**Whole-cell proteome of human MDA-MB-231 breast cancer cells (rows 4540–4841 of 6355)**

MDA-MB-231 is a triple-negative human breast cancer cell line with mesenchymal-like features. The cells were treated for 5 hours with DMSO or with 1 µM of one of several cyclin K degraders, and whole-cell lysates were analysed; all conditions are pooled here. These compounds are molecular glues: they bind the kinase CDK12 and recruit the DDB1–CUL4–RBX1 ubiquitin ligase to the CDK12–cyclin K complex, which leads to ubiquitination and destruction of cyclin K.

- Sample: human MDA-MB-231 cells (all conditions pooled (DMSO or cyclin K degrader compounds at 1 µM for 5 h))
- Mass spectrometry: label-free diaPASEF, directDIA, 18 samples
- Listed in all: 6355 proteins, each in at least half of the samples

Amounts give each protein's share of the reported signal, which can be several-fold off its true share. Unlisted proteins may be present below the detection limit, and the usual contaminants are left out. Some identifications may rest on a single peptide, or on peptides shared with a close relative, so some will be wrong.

E3 ubiquitin-protein transferase MAEA (MAEA) [Q7L5Y9]: 21 ppm; Mediator of RNA polymerase II transcription subunit 29 (MED29) [Q9NX70]: 21 ppm; Normal mucosa of esophagus-specific gene 1 protein (NMES1) [Q9C002]: 21 ppm; Integrator complex subunit 1 (INTS1) [Q8N201]: 21 ppm; Disintegrin and metalloproteinase domain-containing protein 8 (ADAM8) [P78325]: 21 ppm; Cytochrome c oxidase assembly factor 7 (COA7) [Q96BR5]: 21 ppm; 5'-3' exoribonuclease 1 (XRN1) [Q8IZH2]: 21 ppm; Apoptosis regulatory protein Siva (SIVA1) [O15304]: 21 ppm; rRNA methyltransferase 3, mitochondrial (MRM3) [Q9HC36]: 21 ppm; ATP-dependent DNA helicase DDX31 (DDX31) [Q9H8H2]: 21 ppm; BRCA2-interacting transcriptional repressor EMSY (EMSY) [Q7Z589]: 21 ppm; All-trans-retinol 13,14-reductase (RETSAT) [Q6NUM9]: 21 ppm; TGF-beta-activated kinase 1 and MAP3K7-binding protein 2 (TAB2) [Q9NYJ8]: 21 ppm; NADH dehydrogenase [ubiquinone] 1 beta subcomplex subunit 3 (NDUFB3) [O43676]: 21 ppm; Dolichol-phosphate mannosyltransferase subunit 3 (DPM3) [Q9P2X0]: 21 ppm.
Acidic fibroblast growth factor intracellular-binding protein (FIBP) [O43427]: 21 ppm; Transmembrane protein 87A (TMEM87A) [Q8NBN3]: 21 ppm; Patatin-like phospholipase domain-containing protein 6 (PNPLA6) [Q8IY17]: 21 ppm; Cytohesin-3 (CYTH3) [O43739]: 21 ppm; Transforming growth factor beta-2 proprotein (TGFB2) [P61812]: 21 ppm; Ubiquinol-cytochrome c reductase complex assembly factor 1 (UQCC1) [Q9NVA1]: 21 ppm; Sigma non-opioid intracellular receptor 1 (SIGMAR1) [Q99720]: 21 ppm; Tyrosine--tRNA ligase, mitochondrial (YARS2) [Q9Y2Z4]: 21 ppm; Tight junction-associated protein 1 (TJAP1) [Q5JTD0]: 21 ppm; Disabled homolog 2 (DAB2) [P98082]: 21 ppm; 18S rRNA aminocarboxypropyltransferase (TSR3) [Q9UJK0]: 21 ppm; Arf-GAP domain and FG repeat-containing protein 2 (AGFG2) [O95081]: 21 ppm; General transcription factor IIH subunit 4 (GTF2H4) [Q92759]: 21 ppm; DNA-directed RNA polymerase II subunit RPB11-a (POLR2J/POLR2J2/POLR2J3) [P52435]: 21 ppm; Inner nuclear membrane protein Man1 (LEMD3) [Q9Y2U8]: 21 ppm.
Integrator complex subunit 8 (INTS8) [Q75QN2]: 21 ppm; Sec1 family domain-containing protein 2 (SCFD2) [Q8WU76]: 21 ppm; Keratinocyte-associated transmembrane protein 2 (KCT2) [Q8NC54]: 21 ppm; Solute carrier family 12 member 9 (SLC12A9) [Q9BXP2]: 21 ppm; Constitutive coactivator of peroxisome proliferator-activated receptor gamma (FAM120B) [Q96EK7]: 21 ppm; Four and a half LIM domains protein 3 (FHL3) [Q13643]: 21 ppm; Sororin (CDCA5) [Q96FF9]: 21 ppm; MIF4G domain-containing protein (MIF4GD) [A9UHW6]: 21 ppm; Ethanolamine kinase 1 (ETNK1) [Q9HBU6]: 21 ppm; Striatin-interacting protein 1 (STRIP1) [Q5VSL9]: 21 ppm; Pre-mRNA-splicing factor SYF2 (SYF2) [O95926]: 21 ppm; AP-5 complex subunit zeta-1 (AP5Z1) [O43299]: 21 ppm; Tryptophan--tRNA ligase, mitochondrial (WARS2) [Q9UGM6]: 21 ppm; Cell division control protein 45 homolog (CDC45) [O75419]: 21 ppm; Pre-mRNA-processing factor 39 (PRPF39) [Q86UA1]: 21 ppm.
Zinc finger protein 143 (ZNF143) [P52747]: 21 ppm; Spindlin interactor and repressor of chromatin-binding protein (SPINDOC) [Q9BUA3]: 21 ppm; Ras-related protein Rab-9A (RAB9A) [P51151]: 21 ppm; Sarcoplasmic/endoplasmic reticulum calcium ATPase regulator ARLN (ARLN) [Q8WVX3]: 21 ppm; Protein adenylyltransferase SelO, mitochondrial (SELENOO) [Q9BVL4]: 21 ppm; 6-pyruvoyl tetrahydrobiopterin synthase (PTS) [Q03393]: 21 ppm; Methyl-CpG-binding protein 2 (MECP2) [P51608]: 21 ppm; Protein EVI2B (EVI2B) [P34910]: 21 ppm; MHC class II regulatory factor RFX1 (RFX1) [P22670]: 21 ppm; Sickle tail protein homolog (KIAA1217) [Q5T5P2]: 21 ppm; PHD finger protein 10 (PHF10) [Q8WUB8]: 21 ppm; Adrenodoxin, mitochondrial (FDX1) [P10109]: 21 ppm; BLOC-1-related complex subunit 5 (BORCS5) [Q969J3]: 21 ppm; SPRY domain-containing protein 4 (SPRYD4) [Q8WW59]: 21 ppm; Exocyst complex component 3 (EXOC3) [O60645]: 21 ppm.
RAD51-associated protein 1 (RAD51AP1) [Q96B01]: 21 ppm; BTB/POZ domain-containing protein KCTD9 (KCTD9) [Q7L273]: 21 ppm; Signal peptide peptidase-like 2A (SPPL2A) [Q8TCT8]: 21 ppm; Ubiquitin-associated protein 1 (UBAP1) [Q9NZ09]: 20 ppm; DNA polymerase alpha subunit B (POLA2) [Q14181]: 20 ppm; Golgin subfamily A member 1 (GOLGA1) [Q92805]: 20 ppm; Trafficking protein particle complex subunit 2-like protein (TRAPPC2L) [Q9UL33]: 20 ppm; Cell division cycle-associated protein 2 (CDCA2) [Q69YH5]: 20 ppm; CUE domain-containing protein 2 (CUEDC2) [Q9H467]: 20 ppm; BCL2/adenovirus E1B 19 kDa protein-interacting protein 2 (BNIP2) [Q12982]: 20 ppm; UL16-binding protein 2 (ULBP2) [Q9BZM5]: 20 ppm; Small ribosomal subunit protein bS21m (MRPS21) [P82921]: 20 ppm; ATP synthase F(0) complex subunit j, mitochondrial (ATP5MJ) [P56378]: 20 ppm; Gastrotropin (FABP6) [P51161]: 20 ppm; Phosphatidylinositol-3,5-bisphosphate 3-phosphatase MTMR6 (MTMR6) [Q9Y217]: 20 ppm.
Retinoid-inducible serine carboxypeptidase (SCPEP1) [Q9HB40]: 20 ppm; GATOR2 complex protein MIOS (MIOS) [Q9NXC5]: 20 ppm; Alpha-actinin-2 (ACTN2) [P35609]: 20 ppm; Lipase maturation factor 2 (LMF2) [Q9BU23]: 20 ppm; Fibronectin type-III domain-containing protein 3A (FNDC3A) [Q9Y2H6]: 20 ppm; Glucoside xylosyltransferase 1 (GXYLT1) [Q4G148]: 20 ppm; Transcription factor SOX-9 (SOX9) [P48436]: 20 ppm; Biogenesis of lysosome-related organelles complex 1 subunit 3 (BLOC1S3) [Q6QNY0]: 20 ppm; COMM domain-containing protein 5 (COMMD5) [Q9GZQ3]: 20 ppm; Splicing factor YJU2 (YJU2) [Q9BW85]: 20 ppm; E3 ubiquitin-protein ligase KCMF1 (KCMF1) [Q9P0J7]: 20 ppm; Nucleotide exchange factor SIL1 (SIL1) [Q9H173]: 20 ppm; Armadillo repeat-containing protein 10 (ARMC10) [Q8N2F6]: 20 ppm; Small ribosomal subunit protein uS14m (MRPS14) [O60783]: 20 ppm; Kinesin-like protein KIF3B (KIF3B) [O15066]: 20 ppm.
Protein C-mannosyl-transferase DPY19L1 (DPY19L1) [Q2PZI1]: 20 ppm; Rho GTPase-activating protein 7 (DLC1) [Q96QB1]: 20 ppm; Ubiquitin-like protein 7 (UBL7) [Q96S82]: 20 ppm; Transcription intermediary factor 1-alpha (TRIM24) [O15164]: 20 ppm; Thiopurine S-methyltransferase (TPMT) [P51580]: 20 ppm; V-type proton ATPase 116 kDa subunit a 2 (ATP6V0A2) [Q9Y487]: 20 ppm; Cyclin-dependent kinase 12 (CDK12) [Q9NYV4]: 20 ppm; Cyclin-dependent kinase 11A (CDK11A) [Q9UQ88]: 20 ppm; Ankyrin repeat and MYND domain-containing protein 2 (ANKMY2) [Q8IV38]: 20 ppm; Short/branched chain specific acyl-CoA dehydrogenase, mitochondrial (ACADSB) [P45954]: 20 ppm; Beta-centractin (ACTR1B) [P42025]: 20 ppm; Small ribosomal subunit protein bS18m (MRPS18C) [Q9Y3D5]: 20 ppm; DNA polymerase epsilon subunit 2 (POLE2) [P56282]: 20 ppm; Succinate dehydrogenase cytochrome b560 subunit, mitochondrial (SDHC) [Q99643]: 20 ppm; AP-4 complex accessory subunit RUSC1 (RUSC1) [Q9BVN2]: 20 ppm.
Hepatocyte nuclear factor 3-beta (FOXA2) [Q9Y261]: 20 ppm; Histone-lysine N-methyltransferase SETD2 (SETD2) [Q9BYW2]: 20 ppm; UbiA prenyltransferase domain-containing protein 1 (UBIAD1) [Q9Y5Z9]: 20 ppm; Membrane-associated guanylate kinase, WW and PDZ domain-containing protein 1 (MAGI1) [Q96QZ7]: 20 ppm; Large ribosomal subunit protein bL33m (MRPL33) [O75394]: 20 ppm; Sterile alpha motif domain-containing protein 1 (SAMD1) [Q6SPF0]: 20 ppm; Methylthioribose-1-phosphate isomerase (MRI1) [Q9BV20]: 20 ppm; Large ribosomal subunit protein uL13m (MRPL13) [Q9BYD1]: 20 ppm; Transmembrane protein 168 (TMEM168) [Q9H0V1]: 20 ppm; Protein MMS22-like (MMS22L) [Q6ZRQ5]: 20 ppm; General transcription factor IIH subunit 1 (GTF2H1) [P32780]: 20 ppm; Methionine-R-sulfoxide reductase B3 (MSRB3) [Q8IXL7]: 20 ppm; PH-interacting protein (PHIP) [Q8WWQ0]: 20 ppm; Tumor necrosis factor receptor superfamily member 10A (TNFRSF10A) [O00220]: 20 ppm; Interferon-induced transmembrane protein 2 (IFITM2) [Q01629]: 20 ppm.
Receptor-type tyrosine-protein phosphatase alpha (PTPRA) [P18433]: 20 ppm; ETS-related transcription factor Elf-2 (ELF2) [Q15723]: 19 ppm; Denticleless protein homolog (DTL) [Q9NZJ0]: 19 ppm; Lipid droplet assembly factor 1 (LDAF1) [Q96B96]: 19 ppm; Spermatogenesis-associated serine-rich protein 2 (SPATS2) [Q86XZ4]: 19 ppm; Tumor necrosis factor receptor superfamily member 12A (TNFRSF12A) [Q9NP84]: 19 ppm; Ubiquitin carboxyl-terminal hydrolase 28 (USP28) [Q96RU2]: 19 ppm; Mitogen-activated protein kinase kinase kinase 7 (MAP3K7) [O43318]: 19 ppm; WD repeat-containing protein 55 (WDR55) [Q9H6Y2]: 19 ppm; Proline-rich protein 11 (PRR11) [Q96HE9]: 19 ppm; Centromere protein N (CENPN) [Q96H22]: 19 ppm; CDKN2AIP N-terminal-like protein (CDKN2AIPNL) [Q96HQ2]: 19 ppm; Dual specificity protein phosphatase 4 (DUSP4) [Q13115]: 19 ppm; TLE family member 5 (TLE5) [Q08117]: 19 ppm; Receptor-type tyrosine-protein phosphatase kappa (PTPRK) [Q15262]: 19 ppm.
Cytochrome c oxidase subunit 7A2-like, mitochondrial (COX7A2L) [O14548]: 19 ppm; C2 domain-containing protein 5 (C2CD5) [Q86YS7]: 19 ppm; Ceramide glucosyltransferase (UGCG) [Q16739]: 19 ppm; Zinc finger MYM-type protein 4 (ZMYM4) [Q5VZL5]: 19 ppm; tRNA (32-2'-O)-methyltransferase regulator THADA (THADA) [Q6YHU6]: 19 ppm; Large ribosomal subunit protein bL32m (MRPL32) [Q9BYC8]: 19 ppm; FERM domain-containing protein 8 (FRMD8) [Q9BZ67]: 19 ppm; Lambda-crystallin homolog (CRYL1) [Q9Y2S2]: 19 ppm; V-type proton ATPase subunit S1 (ATP6AP1) [Q15904]: 19 ppm; Lipoamide acyltransferase component of branched-chain alpha-keto acid dehydrogenase complex, mitochondrial (DBT) [P11182]: 19 ppm; SH3 domain-binding protein 5-like (SH3BP5L) [Q7L8J4]: 19 ppm; Sedoheptulokinase (SHPK) [Q9UHJ6]: 19 ppm; Calcium/calmodulin-dependent protein kinase type IV (CAMK4) [Q16566]: 19 ppm; GDP-fucose protein O-fucosyltransferase 2 (POFUT2) [Q9Y2G5]: 19 ppm; Atrophin-1 (ATN1) [P54259]: 19 ppm.
Polypeptide N-acetylgalactosaminyltransferase 10 (GALNT10) [Q86SR1]: 19 ppm; Nucleolar complex protein 4 homolog (NOC4L) [Q9BVI4]: 19 ppm; Vam6/Vps39-like protein (VPS39) [Q96JC1]: 19 ppm; Partitioning defective 3 homolog (PARD3) [Q8TEW0]: 19 ppm; Peroxisomal acyl-coenzyme A oxidase 3 (ACOX3) [O15254]: 19 ppm; Protein capicua homolog (CIC) [Q96RK0]: 19 ppm; Probable RNA-binding protein 19 (RBM19) [Q9Y4C8]: 19 ppm; Large ribosomal subunit protein bL27m (MRPL27) [Q9P0M9]: 19 ppm; Sacsin (SACS) [Q9NZJ4]: 19 ppm; Carnosine N-methyltransferase (CARNMT1) [Q8N4J0]: 19 ppm; Protein O-mannosyl-transferase TMTC3 (TMTC3) [Q6ZXV5]: 19 ppm; Serum response factor-binding protein 1 (SRFBP1) [Q8NEF9]: 19 ppm; Integrin beta-5 (ITGB5) [P18084]: 19 ppm; CD320 antigen (CD320) [Q9NPF0]: 19 ppm; Cyclin-dependent kinase 4 inhibitor C (CDKN2C) [P42773]: 19 ppm.
1-phosphatidylinositol 4,5-bisphosphate phosphodiesterase delta-1 (PLCD1) [P51178]: 19 ppm; RNA-binding protein 28 (RBM28) [Q9NW13]: 19 ppm; Phosducin-like protein (PDCL) [Q13371]: 19 ppm; Phosphatidylinositol-3,5-bisphosphate 3-phosphatase MTMR2 (MTMR2) [Q13614]: 19 ppm; Tetraspanin-9 (TSPAN9) [O75954]: 19 ppm; DNA ligase 4 (LIG4) [P49917]: 19 ppm; Glutathione hydrolase 1 proenzyme (GGT1/GGT2P) [P19440]: 19 ppm; Phosphatidylserine synthase 1 (PTDSS1) [P48651]: 19 ppm; Leucine-rich repeat protein 1 (LRR1) [Q96L50]: 19 ppm; Caspase-2 (CASP2) [P42575]: 19 ppm; Threonine--tRNA ligase, mitochondrial (TARS2) [Q9BW92]: 19 ppm; Translation initiation factor IF-2, mitochondrial (MTIF2) [P46199]: 19 ppm; Protein phosphatase 1 regulatory subunit 12C (PPP1R12C) [Q9BZL4]: 19 ppm; NADP-dependent malic enzyme (ME1) [P48163]: 19 ppm; Receptor-type tyrosine-protein phosphatase epsilon (PTPRE) [P23469]: 19 ppm.
18S rRNA (guanine-N(7))-methyltransferase (BUD23) [O43709]: 19 ppm; Protein GPR107 (GPR107) [Q5VW38]: 19 ppm; Inhibitor of growth protein 3 (ING3) [Q9NXR8]: 19 ppm; RNA-binding protein 45 (RBM45) [Q8IUH3]: 19 ppm; GRIP and coiled-coil domain-containing protein 1 (GCC1) [Q96CN9]: 19 ppm; Splicing factor Cactin (CACTIN) [Q8WUQ7]: 19 ppm; Cohesin subunit SA-1 (STAG1) [Q8WVM7]: 19 ppm; Chaperone Ric-8B (RIC8B) [Q9NVN3]: 19 ppm; Centrosomal protein of 85 kDa (CEP85) [Q6P2H3]: 19 ppm; Nucleosome-remodeling factor subunit BPTF (BPTF) [Q12830]: 19 ppm; ORM1-like protein 2 (ORMDL2) [Q53FV1]: 19 ppm; Bis(5'-adenosyl)-triphosphatase (FHIT) [P49789]: 19 ppm; Transmembrane and ubiquitin-like domain-containing protein 1 (TMUB1) [Q9BVT8]: 19 ppm; Integrator complex subunit 4 (INTS4) [Q96HW7]: 19 ppm; Pericentrin (PCNT) [O95613]: 19 ppm.
Adenylyltransferase and sulfurtransferase MOCS3 (MOCS3) [O95396]: 19 ppm; Leucine-rich repeat and calponin homology domain-containing protein 1 (LRCH1) [Q9Y2L9]: 19 ppm; Anaphase-promoting complex subunit 2 (ANAPC2) [Q9UJX6]: 19 ppm; Palmitoyltransferase ZDHHC13 (ZDHHC13) [Q8IUH4]: 19 ppm; SOSS complex subunit B1 (NABP2) [Q9BQ15]: 19 ppm; Mitochondrial dicarboxylate carrier (SLC25A10) [Q9UBX3]: 19 ppm; E3 ubiquitin ligase RNF121 (RNF121) [Q9H920]: 19 ppm; Myotubularin-related protein 5 (SBF1) [O95248]: 19 ppm; Lipid droplet-regulating VLDL assembly factor AUP1 (AUP1) [Q9Y679]: 19 ppm; Transcription initiation factor TFIID subunit 9 (TAF9) [Q16594]: 19 ppm; Palmitoyltransferase ZDHHC20 (ZDHHC20) [Q5W0Z9]: 19 ppm; WD repeat domain phosphoinositide-interacting protein 4 (WDR45) [Q9Y484]: 19 ppm; Protein disulfide-isomerase A5 (PDIA5) [Q14554]: 19 ppm; Armadillo repeat-containing protein 8 (ARMC8) [Q8IUR7]: 19 ppm; Folliculin (FLCN) [Q8NFG4]: 19 ppm.
Syndecan-4 (SDC4) [P31431]: 19 ppm; Syntaxin-17 (STX17) [P56962]: 19 ppm; RAB6-interacting golgin (GORAB) [Q5T7V8]: 19 ppm; [F-actin]-monooxygenase MICAL1 (MICAL1) [Q8TDZ2]: 19 ppm; Deoxyguanosine kinase, mitochondrial (DGUOK) [Q16854]: 19 ppm; Inositol 1,4,5-trisphosphate-gated calcium channel ITPR1 (ITPR1) [Q14643]: 19 ppm; Tumor-associated calcium signal transducer 2 (TACSTD2) [P09758]: 19 ppm; Probable ATP-dependent RNA helicase DDX52 (DDX52) [Q9Y2R4]: 19 ppm; Protein FAM32A (FAM32A) [Q9Y421]: 19 ppm; OTU domain-containing protein 7B (OTUD7B) [Q6GQQ9]: 18 ppm; 5-formyltetrahydrofolate cyclo-ligase (MTHFS) [P49914]: 18 ppm; Phosphatidylinositol 4-phosphate 5-kinase type-1 alpha (PIP5K1A) [Q99755]: 18 ppm; Etoposide-induced protein 2.4 homolog (EI24) [O14681]: 18 ppm; Anaphase-promoting complex subunit 15 (ANAPC15) [P60006]: 18 ppm; Protein FAM76B (FAM76B) [Q5HYJ3]: 18 ppm.
Vesicle-trafficking protein SEC22a (SEC22A) [Q96IW7]: 18 ppm; Autophagy-related protein 101 (ATG101) [Q9BSB4]: 18 ppm; Gem-associated protein 2 (GEMIN2) [O14893]: 18 ppm; Xyloside xylosyltransferase 1 (XXYLT1) [Q8NBI6]: 18 ppm; eIF-2-alpha kinase GCN2 (EIF2AK4) [Q9P2K8]: 18 ppm; Extracellular superoxide dismutase [Cu-Zn] (SOD3) [P08294]: 18 ppm; Phospholysine phosphohistidine inorganic pyrophosphate phosphatase (LHPP) [Q9H008]: 18 ppm; Coiled-coil domain-containing protein 91 (CCDC91) [Q7Z6B0]: 18 ppm; Calcium-binding and coiled-coil domain-containing protein 1 (CALCOCO1) [Q9P1Z2]: 18 ppm; Uncharacterized protein NKAPD1 (NKAPD1) [Q6ZUT1]: 18 ppm; SKA complex subunit 1 (SKA1) [Q96BD8]: 18 ppm; Phosphatidylinositol 4-kinase alpha (PI4KA) [P42356]: 18 ppm; Pre-mRNA-splicing factor CWC25 homolog (CWC25) [Q9NXE8]: 18 ppm; Protein c-Fos (FOS) [P01100]: 18 ppm; SH2 domain-containing adapter protein B (SHB) [Q15464]: 18 ppm.
Vitamin K-dependent gamma-carboxylase (GGCX) [P38435]: 18 ppm; Intraflagellar transport protein 74 homolog (IFT74) [Q96LB3]: 18 ppm; NAD-dependent malic enzyme, mitochondrial (ME2) [P23368]: 18 ppm; Sulfite oxidase, mitochondrial (SUOX) [P51687]: 18 ppm; LYR motif-containing protein 4 (LYRM4) [Q9HD34]: 18 ppm; E3 ubiquitin-protein ligase RBBP6 (RBBP6) [Q7Z6E9]: 18 ppm; GON-4-like protein (GON4L) [Q3T8J9]: 18 ppm; Anaphase-promoting complex subunit 10 (ANAPC10) [Q9UM13]: 18 ppm; Protein DPCD (DPCD) [Q9BVM2]: 18 ppm; LysM and putative peptidoglycan-binding domain-containing protein 2 (LYSMD2) [Q8IV50]: 18 ppm; Methylcrotonoyl-CoA carboxylase subunit alpha, mitochondrial (MCCC1) [Q96RQ3]: 18 ppm; Kynurenine--oxoglutarate transaminase 1 (KYAT1) [Q16773]: 18 ppm; Mediator of RNA polymerase II transcription subunit 8 (MED8) [Q96G25]: 18 ppm; MAU2 chromatid cohesion factor homolog (MAU2) [Q9Y6X3]: 18 ppm; Integrator complex subunit 14 (INTS14) [Q96SY0]: 18 ppm.
Tetraspanin-4 (TSPAN4) [O14817]: 18 ppm; Cyclin-C (CCNC) [P24863]: 18 ppm; Lipid scramblase CLPTM1L (CLPTM1L) [Q96KA5]: 18 ppm; B-cell CLL/lymphoma 7 protein family member C (BCL7C) [Q8WUZ0]: 18 ppm; Cyclin-D1-binding protein 1 (CCNDBP1) [O95273]: 18 ppm; Tumor necrosis factor receptor superfamily member 10D (TNFRSF10D) [Q9UBN6]: 18 ppm; Large ribosomal subunit protein mL40 (MRPL40) [Q9NQ50]: 18 ppm; Protein WWC3 (WWC3) [Q9ULE0]: 18 ppm; Dyslexia-associated protein KIAA0319-like protein (KIAA0319L) [Q8IZA0]: 18 ppm; Outer dense fiber protein 2 (ODF2) [Q5BJF6]: 18 ppm; Glycosyltransferase 8 domain-containing protein 1 (GLT8D1) [Q68CQ7]: 18 ppm; Protein GOLM2 (GOLM2) [Q6P4E1]: 18 ppm; NEDD4 family-interacting protein 1 (NDFIP1) [Q9BT67]: 18 ppm; Choline transporter-like protein 1 (SLC44A1) [Q8WWI5]: 18 ppm; U3 small nucleolar RNA-associated protein 25 homolog (UTP25) [Q68CQ4]: 18 ppm.
Phospholipid phosphatase 1 (PLPP1) [O14494]: 18 ppm; RecQ-mediated genome instability protein 1 (RMI1) [Q9H9A7]: 18 ppm; Frataxin, mitochondrial (FXN) [Q16595]: 18 ppm; Serine protease 23 (PRSS23) [O95084]: 18 ppm; N-alpha-acetyltransferase 30 (NAA30) [Q147X3]: 18 ppm; Plasma alpha-L-fucosidase (FUCA2) [Q9BTY2]: 18 ppm; Wolframin (WFS1) [O76024]: 18 ppm; Galactose-1-phosphate uridylyltransferase (GALT) [P07902]: 18 ppm; E3 ubiquitin-protein ligase LRSAM1 (LRSAM1) [Q6UWE0]: 18 ppm; Mitofusin-1 (MFN1) [Q8IWA4]: 18 ppm; Isoamyl acetate-hydrolyzing esterase 1 homolog (IAH1) [Q2TAA2]: 18 ppm; Transmembrane protein 106B (TMEM106B) [Q9NUM4]: 18 ppm; UPF0598 protein C8orf82 (C8orf82) [Q6P1X6]: 18 ppm; Inactive hydroxysteroid dehydrogenase-like protein 1 (HSDL1) [Q3SXM5]: 18 ppm; Non-homologous end-joining factor 1 (NHEJ1) [Q9H9Q4]: 18 ppm.
DNA excision repair protein ERCC-1 (ERCC1) [P07992]: 18 ppm; NEDD4-binding protein 1 (N4BP1) [O75113]: 18 ppm; Mitochondrial fission factor (MFF) [Q9GZY8]: 18 ppm; Transforming growth factor-beta-induced protein ig-h3 (TGFBI) [Q15582]: 18 ppm; RNA-binding protein NOB1 (NOB1) [Q9ULX3]: 18 ppm; CREB-regulated transcription coactivator 1 (CRTC1) [Q6UUV9]: 18 ppm; Ribosome quality control complex subunit NEMF (NEMF) [O60524]: 18 ppm; Target of rapamycin complex 2 subunit MAPKAP1 (MAPKAP1) [Q9BPZ7]: 18 ppm; Transcription initiation factor TFIID subunit 4 (TAF4) [O00268]: 18 ppm; Ubiquitin carboxyl-terminal hydrolase 36 (USP36) [Q9P275]: 18 ppm; Nucleolar and spindle-associated protein 1 (NUSAP1) [Q9BXS6]: 18 ppm; E3 ubiquitin-protein ligase RNF220 (RNF220) [Q5VTB9]: 18 ppm; Basal cell adhesion molecule (BCAM) [P50895]: 18 ppm; Membrane-associated phosphatidylinositol transfer protein 1 (PITPNM1) [O00562]: 18 ppm; Structural maintenance of chromosomes protein 6 (SMC6) [Q96SB8]: 18 ppm.
Lysocardiolipin acyltransferase 1 (LCLAT1) [Q6UWP7]: 18 ppm; Ribosomal RNA-processing protein 7 homolog A (RRP7A) [Q9Y3A4]: 18 ppm.